== C1qtnf9 – Complement C1q and tumor necrosis factor-related protein 9, Mus musculus [Q4ZJN1] ==

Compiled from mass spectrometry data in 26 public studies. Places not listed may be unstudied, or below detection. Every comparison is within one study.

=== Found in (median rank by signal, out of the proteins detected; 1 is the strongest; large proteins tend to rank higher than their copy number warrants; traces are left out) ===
- gonadal adipose tissue | rank 1100 of 6400 (1 study)
- gonadal white adipocytes | rank 1300 of 7600 (1 study)
- visceral adipose tissue | rank 1600 of 6300 (2 studies, 1400 to 1800)
- subcutaneous adipose tissue | rank 1600 of 6200 (2 studies, 1200 to 2000)
- stomach | rank 1800 of 7100 (1 study)
- small intestine | rank 1500 of 5200 (1 study)
- gonadal white adipose tissue | rank 720 of 1000 (1 study)
- large intestine | rank 2500 of 7300 (1 study)
- subcutaneous white adipose tissue | rank 2500 of 7100 (2 studies, 1200 to 3900)
- heart | rank 2300 of 4900 (7 studies, 710 to 4100)
- soleus muscle | rank 2400 of 5000 (3 studies, 2300 to 3100)
- brown adipose tissue | rank 2700 of 6000 (4 studies, 1300 to 3700)
- skeletal muscle | rank 2300 of 4200 (2 studies, 2200 to 2500)
- heart left ventricle | rank 3000 of 5100 (1 study)
- epididymal white adipose tissue | rank 2900 of 4800 (3 studies, 2800 to 3200)
- left ventricle | rank 3300 of 5100 (2 studies, 3000 to 3600)
- adipose tissue | rank 3800 of 6500 (1 study)
- kidney glomerulus | rank 5500 of 8800 (1 study)

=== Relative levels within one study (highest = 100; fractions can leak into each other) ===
- lung 100, heart 36, gonadal adipose tissue 16, subcutaneous white adipose tissue 15, down to spleen 1
- sciatic nerve 100

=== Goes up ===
- high-fat diet vs normal chow diet [interscapular brown adipose tissue of mice]: 2.3x (n=4)
- diet-induced obesity (high-fat diet) vs normal chow control [brown adipose tissue of adult male C57BL/6J mice]: 1.8x (n=6)
- high-fat diet-induced obesity vs chow-fed control [inguinal white adipose tissue of adult male C57BL/6J mice]: 3.4x (n=5)

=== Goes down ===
- medium from Atg7 knockout adipocytes vs medium from wild type adipocytes, both on high-fat diet [medium conditioned for 24 h by gonadal white adipose tissue adipocytes from high-fat-diet-fed mice]: 3x (n=4)
- Pkp2 conditional knockout vs control [right ventricle of mice]: 1.5x (n=5)